## H2-D1, H-2 class I histocompatibility antigen, D-B alpha chain, Mus musculus (entries 1 to 183 of 366)

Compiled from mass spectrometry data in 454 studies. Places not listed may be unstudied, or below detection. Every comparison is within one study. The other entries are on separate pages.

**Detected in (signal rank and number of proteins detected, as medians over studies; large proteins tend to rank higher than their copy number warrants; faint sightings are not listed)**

• cortical thymic epithelial cells  rank 68 of 2900 (1 study)
• GT1-7 cells  rank 78 of 3700 (1 study)
• γδT17 cells  rank 100 of 6100 (1 study)
• spinal cord macrophages  rank 180 of 8400 (1 study)
• gonadal white adipocytes  rank 170 of 7600 (1 study)
• bone marrow inflammatory monocytes  rank 180 of 6700 (1 study)
• gonadal white adipose tissue  rank 78 of 1000 (1 study)
• intestinal villus  rank 78 of 1000 (1 study)
• Th2 cells  rank 220 of 7100 (1 study)
• peritoneal macrophages  rank 210 of 6800 (1 study)
• cytotoxic T cells  rank 220 of 6600 (5 studies, 190 to 250)
• spleen B cells  rank 210 of 5900 (2 studies, 180 to 240)
• mast cells  rank 220 of 6600 (1 study)
• splenic red pulp macrophages  rank 220 of 6400 (1 study)
• hepatocellular carcinoma tumor  rank 94 of 1100 (1 study)
• spleen  rank 220 of 6100 (9 studies, middle half 180 to 490)
• activated B cells  rank 260 of 7800 (2 studies, 230 to 290)
• AML cells  rank 230 of 5600 (1 study)
• marginal zone B cells  rank 220 of 4900 (1 study)
• splenic marginal zone B cells  rank 220 of 4900 (1 study)
• cultured microglia  rank 280 of 7000 (1 study)
• B cells  rank 280 of 6000 (3 studies, 100 to 1300)
• preosteoclasts  rank 270 of 5600 (1 study)
• bone marrow-derived macrophages  rank 280 of 6200 (8 studies, middle half 220 to 650)
• induced regulatory T cells  rank 220 of 3800 (1 study)
• CD8+ T cells  rank 320 of 6600 (11 studies, middle half 210 to 410)
• hepatoma cells  rank 390 of 8600 (1 study)
• liver-recruited macrophages  rank 300 of 4600 (1 study)
• colon  rank 380 of 7500 (5 studies, 210 to 580)
• colon (Mus musculus with Citrobacter rodentium)  rank 310 of 4700 (1 study)
• epididymal white adipose tissue  rank 300 of 4400 (3 studies, 160 to 570)
• skeletal muscle endothelial cells  rank 130 of 810 (1 study)
• CD4+ T cells  rank 390 of 6600 (6 studies, 280 to 3800)
• cecal submucosal edema  rank 220 of 2100 (1 study)
• adipose tissue  rank 400 of 6500 (1 study)
• liver sinusoidal endothelial cells  rank 410 of 6500 (1 study)
• small intestine  rank 440 of 6900 (1 study)
• lung endothelial cells  rank 160 of 900 (1 study)
• heart endothelial cells  rank 160 of 820 (1 study)
• blood basophils  rank 340 of 3700 (1 study)
• T-cell blasts  rank 360 of 4100 (1 study)
• hematopoietic stem cells  rank 220 of 1500 (3 studies, 95 to 230)
• subcutaneous white adipose tissue  rank 470 of 6900 (2 studies, 230 to 720)
• subcutaneous adipose tissue  rank 460 of 6200 (2 studies, 220 to 700)
• bone marrow neutrophils  rank 370 of 3700 (4 studies, 190 to 660)
• bone marrow  rank 470 of 5800 (2 studies, 370 to 560)
• intestinal crypt (Paneth cell-enriched)  rank 190 of 1000 (1 study)
• lung  rank 470 of 5400 (12 studies, middle half 330 to 750)
• J774A.1 cells  rank 500 of 5900 (1 study)
• lung tumor  rank 460 of 5000 (2 studies, 230 to 700)
• intestinal crypts  rank 410 of 3800 (2 studies, 280 to 540)
• glomerular endothelial cells  rank 460 of 4000 (1 study)
• visceral adipose tissue  rank 580 of 6300 (2 studies, 250 to 920)
• T cells  rank 540 of 5100 (4 studies, 310 to 970)
• jejunum  rank 440 of 3300 (2 studies, 270 to 620)
• ascites  rank 310 of 1500 (2 studies, 250 to 370)
• intestine  rank 660 of 6200 (2 studies, 240 to 1100)
• ileum  rank 520 of 3800 (2 studies, 390 to 650)
• dorsal root ganglion macrophages  rank 360 of 1900 (1 study)
• naive CD8+ T cells  rank 600 of 4700 (2 studies, 520 to 670)
• orthotopic ovarian tumor  rank 260 of 930 (1 study)
• primary hepatocytes  rank 610 of 4900 (2 studies, 380 to 840)
• Hoxb8-FL cells  rank 440 of 2600 (1 study)
• RAW264.7 cells  rank 640 of 5100 (4 studies, 530 to 840)
• BV-2 cells  rank 710 of 6000 (5 studies, 550 to 1200)
• Th17 cells  rank 640 of 4600 (2 studies, 580 to 690)
• macrophages  rank 720 of 5500 (2 studies, 210 to 1200)
• blood myeloid cells  rank 770 of 6000 (1 study)
• blood plasma  rank 270 of 760 (9 studies, middle half 240 to 400)
• MutuDC cells  rank 800 of 6400 (1 study)
• intestinal smooth muscle  rank 320 of 960 (1 study)
• colon epithelial cells  rank 880 of 6800 (3 studies, 830 to 2200)
• synovial fluid cells  rank 610 of 3100 (1 study)
• diaphragm  rank 880 of 6100 (1 study)
• Hepa 1-6 cells  rank 880 of 6100 (2 studies, 680 to 1100)
• lung neutrophils  rank 700 of 3800 (1 study)
• ML-1 cells  rank 990 of 7000 (1 study)
• sublingual gland  rank 750 of 3900 (1 study)
• LSK hematopoietic stem and progenitor cells  rank 480 of 1500 (1 study)
• IMG microglial cells  rank 1100 of 7700 (2 studies)
• brown adipose tissue  rank 870 of 4500 (10 studies, middle half 660 to 1100)
• immortalized macrophages  rank 930 of 4900 (1 study)
• pulmonary artery smooth muscle cells  rank 620 of 2200 (1 study)
• colon epithelium (Mus musculus with Citrobacter rodentium)  rank 1100 of 6300 (1 study)
• proximal colon  rank 1000 of 5900 (1 study)
• microglia  rank 1100 of 6000 (9 studies, middle half 990 to 1600)
• thoracic aorta  rank 1200 of 7900 (1 study)
• distal colon  rank 1100 of 6000 (1 study)
• urine  rank 350 of 580 (1 study)
• glomerulus  rank 910 of 4000 (3 studies, 400 to 5400)
• podocytes  rank 900 of 3500 (1 study)
• bronchoalveolar lavage fluid  rank 660 of 1900 (2 studies, 400 to 910)
• monocytic MDSCs  rank 660 of 1900 (1 study)
• dorsal root ganglion  rank 1400 of 7900 (3 studies, 1300 to 2200)
• hepatocytes  rank 980 of 3900 (3 studies, 350 to 1600)
• sperm  rank 1100 of 4600 (2 studies, 640 to 1500)
• C2C12 myotubes  rank 1200 of 5400 (2 studies, 280 to 2100)
• mesangial cells  rank 950 of 3500 (1 study)
• tendon  rank 880 of 3000 (2 studies, 440 to 1300)
• alveolar type 2 cells  rank 1000 of 3700 (1 study)
• NIH-3T3 cells  rank 1200 of 5000 (4 studies, 1100 to 2000)
• cortex  rank 1400 of 6700 (1 study)
• Ba/F3 cells  rank 1200 of 4900 (1 study)
• liver  rank 1200 of 4600 (66 studies, middle half 870 to 1600)
• feces (microbial community with Mus musculus)  rank 480 of 750 (1 study)
• aortic arch  rank 780 of 1900 (2 studies, 550 to 1000)
• renal proximal tubule cells  rank 810 of 2000 (1 study)
• submandibular gland  rank 1100 of 3900 (1 study)
• pancreatic islets  rank 1500 of 5900 (5 studies, 760 to 2900)
• aorta  rank 1100 of 3600 (5 studies, 890 to 1700)
• ovary  rank 1600 of 6900 (2 studies, 1300 to 1900)
• sciatic nerve  rank 1500 of 6400 (5 studies, 790 to 1700)
• Renca cells  rank 580 of 920 (1 study)
• lineage-negative bone marrow cells  rank 1200 of 4000 (1 study)
• stomach  rank 1700 of 7700 (1 study)
• KPK cells  rank 1200 of 3700 (1 study)
• Neuro-2a cells  rank 1200 of 3500 (3 studies, 600 to 3200)
• colonic mucus  rank 820 of 1500 (1 study)
• Purkinje cells  rank 1100 of 2600 (1 study)
• KP-1 cells  rank 1300 of 3600 (1 study)
• muscle-tendon junction  rank 1200 of 3400 (1 study)
• astrocytes  rank 1800 of 6800 (2 studies, 1600 to 2000)
• C2C12 cells  rank 1700 of 6100 (2 studies, 1100 to 2300)
• left ventricle  rank 1500 of 4800 (5 studies, 930 to 2000)
• left atrium  rank 1600 of 5300 (2 studies, 1500 to 1800)
• right atrium  rank 1700 of 5500 (2 studies, 1400 to 1900)
• heart infarct border zone  rank 1200 of 2900 (1 study)
• kidney  rank 1600 of 5200 (16 studies, middle half 1300 to 2100)
• quadriceps muscle  rank 1600 of 4700 (2 studies, 1400 to 1800)
• gastric epithelial cells  rank 1500 of 4400 (1 study)
• embryonic fibroblasts  rank 1700 of 5300 (8 studies, middle half 1100 to 2300)
• reticulocytes  rank 1100 of 2000 (1 study)
• heart  rank 1600 of 4400 (15 studies, middle half 1100 to 1900)
• neuroblastoma tumor  rank 2200 of 8200 (2 studies, 1400 to 2900)
• right ventricle  rank 1700 of 4800 (4 studies, 990 to 2100)
• soleus muscle  rank 1600 of 4500 (4 studies, 1200 to 2100)
• small cell lung cancer cells  rank 1900 of 5700 (1 study)
• TtT/GF cells  rank 1100 of 2000 (1 study)
• prostate  rank 1400 of 3100 (2 studies, 1200 to 1600)
• circle of Willis  rank 1600 of 4000 (1 study)
• saliva  rank 1400 of 2700 (1 study)
• tibialis anterior muscle  rank 1200 of 2000 (1 study)
• cortical GFP-negative cells  rank 1600 of 3900 (2 studies, 1100 to 2200)
• MEF cells  rank 1900 of 5100 (1 study)
• skeletal muscle  rank 1600 of 3500 (8 studies, middle half 1200 to 1700)
• muscle satellite cells  rank 1400 of 2700 (1 study)
• kidney (Mus musculus with Mouse kidney parvovirus)  rank 1200 of 2100 (1 study)
• paw skin  rank 2200 of 6900 (2 studies, 2100 to 2400)
• fibroblasts  rank 2200 of 6400 (2 studies, 1300 to 3000)
• LM3 cells  rank 2000 of 5800 (1 study)
• pancreatic cancer organoids  rank 2000 of 5100 (1 study)
• CLU177 cells  rank 1800 of 4100 (1 study)
• heart left ventricle  rank 1900 of 4600 (2 studies, 1600 to 2300)
• kidney glomerulus  rank 2800 of 8800 (1 study)
• peripheral nerve  rank 1600 of 2900 (1 study)
• cardiomyocytes  rank 2300 of 5800 (2 studies, 1300 to 3400)
• MIN6 cells  rank 2800 of 8300 (1 study)
• RAW264.7 cells (Mus musculus with Streptococcus suis)  rank 1600 of 2800 (1 study)
• cardiac endothelial cells  rank 1400 of 2100 (1 study)
• CT26 cells  rank 1500 of 2100 (1 study)
• oocytes  rank 1900 of 3700 (1 study)
• Paneth cells  rank 2200 of 4600 (1 study)
• Pfa1 cells  rank 2100 of 4100 (1 study)
• testis  rank 2700 of 6800 (6 studies, 1300 to 4600)
• lung fibroblasts  rank 2800 of 7100 (1 study)
• prefrontal cortex  rank 2600 of 6200 (1 study)
• pancreatic epithelial cells  rank 2400 of 5400 (1 study)
• cerebellum  rank 2500 of 5500 (5 studies, 2000 to 3600)
• fetal liver HSPCs  rank 2100 of 3800 (1 study)
• nucleus pulposus  rank 2300 of 4300 (1 study)
• blood progenitor cells  rank 3200 of 8300 (1 study)
• lung adenocarcinoma cells  rank 2700 of 5500 (1 study)
• Paneth cells (Mus musculus with Salmonella enterica)  rank 2400 of 4600 (1 study)
• back skin  rank 2200 of 3600 (1 study)
• muscle  rank 2200 of 3500 (2 studies, 2100 to 2400)
• spermatogonia  rank 2600 of 4600 (1 study)
• cerebral cortex  rank 3800 of 6900 (4 studies, 3100 to 4500)
• mammary xenograft tumor (Homo sapiens with Mus musculus)  rank 4200 of 8100 (1 study)
• tenocytes  rank 3600 of 6200 (1 study)
• retina  rank 4100 of 7500 (2 studies, 3400 to 4900)
• brain  rank 4200 of 7500 (7 studies, 2700 to 6000)
• hippocampus  rank 4200 of 7300 (5 studies, 910 to 4600)
• pancreatic cancer cells  rank 4200 of 7100 (1 study)